Aifm2, Ferroptosis suppressor protein 1, Mus musculus

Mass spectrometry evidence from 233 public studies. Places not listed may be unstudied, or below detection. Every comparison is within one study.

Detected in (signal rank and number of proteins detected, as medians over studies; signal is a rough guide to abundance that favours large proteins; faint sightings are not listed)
  adipose tissue  #620 of 6500 (1 study)
  gonadal adipose tissue  #740 of 6400 (1 study)
  brown adipose tissue  #620 of 3800 (12 studies, middle half 500 to 720)
  gonadal white adipocytes  #930 of 7600 (1 study)
  subcutaneous white adipose tissue  #980 of 6100 (3 studies, 800 to 2000)
  subcutaneous adipose tissue  #1100 of 6200 (2 studies, 530 to 1700)
  visceral adipose tissue  #1200 of 6300 (2 studies, 540 to 1800)
  N9 microglia  #1200 of 6300 (1 study)
  peritoneal macrophages  #1300 of 6800 (1 study)
  heart left ventricle  #1200 of 5100 (2 studies, 1100 to 1300)
  BV-2 cells  #1500 of 6200 (3 studies, 1300 to 3500)
  spinal cord macrophages  #1800 of 8400 (1 study)
  alveolar macrophages  #1300 of 4000 (1 study)
  epididymal white adipose tissue  #1400 of 4800 (5 studies, 620 to 1700)
  liver-recruited macrophages  #1500 of 4600 (1 study)
  immortalized macrophages  #1700 of 4900 (1 study)
  cortical astrocytes  #2100 of 6500 (1 study)
  NSC-34 cells  #2100 of 6300 (1 study)
  Hoxb8-derived macrophages  #2000 of 5100 (2 studies, 1800 to 2200)
  peritoneal mast cells  #1900 of 4700 (1 study)
  hepatocytes  #2400 of 7100 (2 studies, 1900 to 2900)
  skeletal muscle  #2300 of 6100 (2 studies, 1200 to 3300)
  cardiomyocytes  #2300 of 5800 (2 studies, 2100 to 2400)
  lung tumor  #2200 of 5500 (1 study)
  macrophages  #2200 of 5500 (2 studies, 1600 to 2900)
  thoracic aorta  #2700 of 7900 (1 study)
  lung fibroblasts  #2600 of 7100 (1 study)
  bone marrow-derived macrophages  #2600 of 6300 (6 studies, 2100 to 3500)
  ovary  #2800 of 6900 (2 studies, 1300 to 4300)
  aorta  #2200 of 4200 (2 studies, 1700 to 2600)
  kidney tubules  #2700 of 6100 (2 studies, 2600 to 2700)
  diaphragm  #2700 of 6100 (1 study)
  large intestine  #2900 of 7300 (1 study)
  peritoneal exudate cells  #2400 of 4700 (1 study)
  tendon  #2100 of 3600 (1 study)
  glomeruli  #3600 of 9700 (1 study)
  liver  #2700 of 5600 (55 studies, middle half 2300 to 3100)
  immortalized bone marrow-derived macrophages  #2600 of 5100 (3 studies, 2400 to 3200)
  MH22a cells  #2900 of 6300 (1 study)
  heart  #2500 of 4700 (12 studies, middle half 2400 to 2800)
  preosteoclasts  #2800 of 5600 (1 study)
  natural killer cells  #2600 of 4600 (1 study)
  lung  #3100 of 6800 (10 studies, middle half 2400 to 3700)
  sciatic nerve  #3200 of 7000 (3 studies, 2700 to 3300)
  C2C12 cells  #3300 of 7200 (1 study)
  right atrium  #2900 of 5500 (2 studies, 2700 to 3000)
  Hoxb8-derived neutrophils  #2400 of 3900 (1 study)
  bone marrow neutrophils  #2600 of 4200 (1 study)
  right ventricle  #2800 of 4900 (3 studies, 2600 to 2800)
  left atrium  #2900 of 5300 (2 studies, 2800 to 3000)
  lung neutrophils  #2600 of 4200 (1 study)
  muscle-tendon junction  #2300 of 3400 (1 study)
  podocytes  #3000 of 5500 (2 studies, 2300 to 3600)
  osteoclasts  #2400 of 3400 (1 study)
  left ventricle  #2900 of 4900 (4 studies, 2700 to 3200)
  nucleus pulposus  #2700 of 4300 (1 study)
  kidney  #3200 of 6000 (11 studies, middle half 3000 to 3500)
  blood myeloid cells  #3200 of 6000 (1 study)
  hepatoma cells  #3900 of 8600 (1 study)
  quadriceps muscle  #3000 of 4700 (2 studies, 2300 to 3600)
  colon (Mus musculus with Citrobacter rodentium)  #3000 of 4700 (1 study)
  colon  #3400 of 6100 (6 studies, 1200 to 5200)
  spleen  #4000 of 8300 (3 studies, 3900 to 4600)
  pancreas  #3800 of 7400 (2 studies, 3600 to 4100)
  fibroblasts  #4000 of 7900 (1 study)
  bone marrow  #3900 of 7600 (2 studies, 3100 to 4800)
  small intestine  #3500 of 6000 (2 studies, 2700 to 4400)
  kidney glomerulus  #4300 of 8800 (1 study)
  NIH-3T3 cells  #3800 of 6800 (1 study)
  soleus muscle  #3300 of 5100 (2 studies, 3100 to 3500)
  IMG microglial cells  #4100 of 7700 (2 studies, 4100 to 4200)
  colon epithelial cells  #4100 of 7700 (1 study)
  forebrain  #4100 of 7600 (1 study)
  bone marrow inflammatory monocytes  #3900 of 6700 (1 study)
  cultured microglia  #4000 of 7000 (1 study)
  RAW264.7 cells  #3600 of 5700 (2 studies, 3200 to 4100)
  pancreatic cancer cells  #4000 of 7100 (1 study)
  small intestine epithelium  #3400 of 4900 (1 study)
  testis  #4400 of 8400 (3 studies, 3000 to 4700)
  CD8+ T cells  #4300 of 7700 (2 studies, 3200 to 5300)
  jejunum  #4300 of 7600 (2 studies, 3800 to 4700)
  brain endothelial cells  #4200 of 7200 (1 study)
  nucleus accumbens  #3600 of 5400 (1 study)
  stomach  #4300 of 7700 (3 studies, 3200 to 5200)
  primary neurons  #4800 of 9200 (1 study)
  E0771 cells  #3900 of 6000 (1 study)
  embryonic stem cells  #4000 of 6500 (4 studies, 3100 to 4700)
  B16-F10 cells  #4400 of 7400 (1 study)
  tenocytes  #4100 of 6200 (1 study)
  cancer-associated fibroblasts  #3900 of 5500 (1 study)
  microglia  #4500 of 7400 (3 studies, 1500 to 4800)
  intestine  #4700 of 8000 (1 study)
  Hepa 1-6 cells  #4600 of 7800 (1 study)
  intestinal epithelial cells  #4500 of 7300 (1 study)
  colon epithelium (Mus musculus with Citrobacter rodentium)  #4300 of 6300 (1 study)
  brain  #4800 of 7700 (6 studies, 4300 to 5700)
  embryonic fibroblasts  #4900 of 7700 (7 studies, 1300 to 6100)
  hematopoietic progenitor cells  #4500 of 6600 (1 study)
  spermatogonia  #4800 of 7300 (1 study)
  striatum  #5300 of 8800 (1 study)
  ML-1 cells  #4800 of 7000 (1 study)
  mammary xenograft tumor (Homo sapiens with Mus musculus)  #5200 of 8100 (1 study)
  cerebral cortex  #5300 of 7900 (2 studies, 5000 to 5700)
  MIN6 cells  #5700 of 8300 (1 study)
  hippocampus  #5800 of 8400 (1 study)
  thalamus  #6000 of 8800 (1 study)

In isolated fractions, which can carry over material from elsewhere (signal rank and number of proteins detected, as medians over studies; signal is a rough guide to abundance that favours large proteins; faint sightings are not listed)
  brown adipose tissue, mitochondria  #310 of 1500 (3 studies, 130 to 750)
  E0771 LM2 cells, plasma membrane  #660 of 3300 (1 study)
  heart left ventricle, soluble fraction  #1000 of 5500 (1 study)
  gonadal white adipocytes, culture medium  #1700 of 6900 (1 study)

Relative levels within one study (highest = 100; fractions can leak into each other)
  BV-2 cells 100, cultured microglia 11, microglia 1
  liver 100, kidney 74, brain 45
  gonadal adipose tissue 100, subcutaneous white adipose tissue 90, skeletal muscle 44, lung 23, down to brain 9
  sciatic nerve 100, paw skin 51, dorsal spinal cord 38, dorsal root ganglion 36

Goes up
  Compound 27 Elovl1 inhibitor (5 days) vs vehicle, in cytoplasmic fraction of bone marrow cells from INR leukemic mice co-cultured with bone marrow endothelial cells: 1.6× (n=3)
  Compound 27 Elovl1 inhibitor (7 days) vs vehicle, in membrane fraction of bone marrow cells from INR leukemic mice co-cultured with bone marrow endothelial cells: 1.5× (n=3)
  cold (6 °C) for 7 days vs thermoneutrality (30 °C), in crude mitochondrial fraction from brown adipose tissue of adult mice: 2.5× (n=3)
  CD3/CD28 activation for 48 h vs non-stimulated, empty vector, in primary CD4+ T cells from mice transduced with an empty vector: 1.8× (n=4)
  C. rodentium-attached vs non-attached cells, wild-type infection at 6 dpi, in EpCAM+ colonic epithelial cells sorted from distal colon of C57BL/6 mice: 1.7× (n=3)
  C. rodentium-attached vs non-attached cells, CRM12 infection at 6 dpi, in EpCAM+ colonic epithelial cells sorted from distal colon of C57BL/6 mice: 1.4× (n=3)
  CYLD-deficient vs wild-type, day 3 of reprogramming, in mouse embryonic fibroblasts and early iPSC colonies during reprogramming with Yamanaka factors: 2.1× (n=3)
  CYLD-deficient vs wild-type, day 4 of reprogramming, in mouse embryonic fibroblasts and early iPSC colonies during reprogramming with Yamanaka factors: 1.6× (n=3)
  Ctu1 knockout vs control, both with 50 nM rapamycin, in mouse EPP2 pancreatic cancer cells with doxycycline-induced Cas9: 1.9× (n=5)
  Elp3 knockout vs control, both with 50 nM rapamycin, in mouse EPP2 pancreatic cancer cells with doxycycline-induced Cas9: 1.8× (n=5)
  50 nM rapamycin (40 h) vs DMSO in Ctu1 knockout cells, in mouse EPP2 pancreatic cancer cells with doxycycline-induced Cas9: 1.8× (n=5)
  day 4 neutrophils vs day 0 progenitors, control cells, in neutrophils differentiated from mouse Hoxb8 cells for 4 days vs mouse Hoxb8 cell-derived progenitors, before differentiation: 6× (n=3)
  high-fat diet and L-NAME vs standard chow diet, in left ventricle of adult mice: 2× (n=5)
  hepatocyte-specific HyD-LIR-Venus expression (Alb-Cre) vs HyD-LIR flox/flox control without Cre, in livers of 5-week-old HyD-LIR flox/flox mice: 2.1×
  lanifibranor (30 mg/kg, 21 days) vs vehicle, in liver of female Lal-/- (lysosomal acid lipase-deficient) mice: 1.7× (n=4)
  hepatocyte-specific Atg7 knockout vs control, in cytoplasmic fraction of livers from 3-month-old C57BL/6 mice: 2.3×
  hepatocyte Atg7 knockout with p62 S351A vs control, in cytoplasmic fraction of livers from 3-month-old C57BL/6 mice: 2.2×
  hepatocyte Atg7 knockout with p62 T352A vs control, in cytoplasmic fraction of livers from 3-month-old C57BL/6 mice: 3.1×
  fast food-mimicking diet vs low-fat diet, both at 22 °C for 24 weeks, in liver of adult male mice: 1.6× (n=6)
  high-fat diet vs normal chow diet, in liver of mice: 1.5× (n=8)
  poly(I:C) (10 µg/ml, 24 h) vs untrained, in macrophages differentiated in culture from mouse Hoxb8 progenitors with M-CSF: 1.5× (n=4)
  tirapazamine-resistant subline (kept in 5 µM tirapazamine) vs parental line, in mouse MH22a hepatoma cells: 1.4× (n=3)
  beta-cell Vps41 knockout vs floxed control, in pancreatic islets of female mice: 2.1× (n=3)
  IL-4 (48 h) vs untreated, in mouse RAW264.7 macrophage cell line: 3.4× (n=3, technical repeats)
  IFN-γ activation vs resting, in phagosomes isolated from RAW264.7 mouse macrophages: 3.5× (n=3)
  high-fat diet vs control diet, in subcutaneous white adipose tissue of adult male C57BL/6 mice: 1.8× (n=6)
  high-fat diet in low responders vs control diet, in subcutaneous white adipose tissue of adult male C57BL/6 mice: 1.9× (n=5)
  cold (5 °C) vs thermoneutral (30 °C), 3 weeks, in subcutaneous white adipose tissue of male C57BL/6J mice: 1.8× (n=5)
  human aromatase overexpression (AROM+) vs wild type, in testis of 11-month-old male mice: 2.4× (n=3)
  Mov10l1 conditional knockout vs littermate control, in testes of adult mice: 1.6× (n=5)
  5% protein vs 20% protein diet, both high-carbohydrate, wild type, in white adipose tissue of mice: 1.7× (n=4)

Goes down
  GATA-2 -77 enhancer mutant vs wild type, in FACS-sorted blood progenitor cells from mice: 2× (n=3)
  Emc3 knockout vs floxed control, in brown adipose tissue of mice: 1.7× (n=3)
  CRM12 C. rodentium-attached cells (6 dpi) vs uninfected, in EpCAM+ colonic epithelial cells sorted from distal colon of C57BL/6 mice: 1.3× (n=3)
  Usp30 knockout vs wild type, IL-2 maintained, in in vitro activated cytotoxic T lymphocytes from mouse, maintained in IL-2: 2× (n=4)
  Usp30 knockout vs wild type, both restimulated with anti-CD3 for 4.5 h, in in vitro activated cytotoxic T lymphocytes from mouse, maintained in IL-2: 2.1× (n=4)
  Usp30 knockout vs wild type, both restimulated with anti-CD3 for 4.5 h plus cycloheximide, in in vitro activated cytotoxic T lymphocytes from mouse, maintained in IL-2: 2.2× (n=4)
  8 weeks high-fat diet vs 8 weeks regular chow, in epididymal visceral white adipose tissue of mice: 6× (n=5)
  4 weeks high-fat diet then 4 weeks chow vs 8 weeks regular chow, in epididymal visceral white adipose tissue of mice: 6.5× (n=5)
  medium from Atg7 knockout adipocytes vs medium from wild type adipocytes, both on high-fat diet, in medium conditioned for 24 h by gonadal white adipose tissue adipocytes from high-fat-diet-fed mice: 1.7× (n=4)
  heterozygous Chchd10 mutant knock-in vs wild type, in heart tissue of mice: 1.5× (n=4)
  Rbm20 R636Q knock-in vs wild type, in NP-40 soluble fraction of left ventricles of 14-17 week old mice: 1.3× (n=6)
  LPS (6 h) vs untreated, in immortalized mouse macrophages (wild type): 1.5× (n=3)
  LPS (6 h) vs untreated, in MARCKS knockout cells, in immortalized mouse macrophages with CRISPR MARCKS knockout: 1.9× (n=3)
  30% caloric restriction vs ad libitum feeding, both with vehicle, in kidney of adult male C57Bl6 mice: quantified only in ad libitum (n=5)
  hepatocyte Tsc1 knockout with RagA GTP vs wild type, in livers of adult female mice after 24 h fasting: 1.3× (n=4)
  Pkp2 conditional knockout vs control, in right ventricle of mice: 1.8× (n=5)
  chronic hypoxia vs standard chow diet (normoxia), in right ventricle of adult mice: 1.6× (n=4)

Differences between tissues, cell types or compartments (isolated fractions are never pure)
  heart vs brown adipose tissue, in Mus musculus mitochondria: 1.6× lower (n=5)
  kidney vs brain, in Mus musculus: 1.6× higher (n=2)
  kidney vs liver, ZT7, in Mus musculus nuclear extract: 2.2× lower (n=3)
  liver vs brain, in Mus musculus: 2.2× higher (n=2)
  podocytes vs endothelial cells, in Mus musculus: 3× higher (n=5)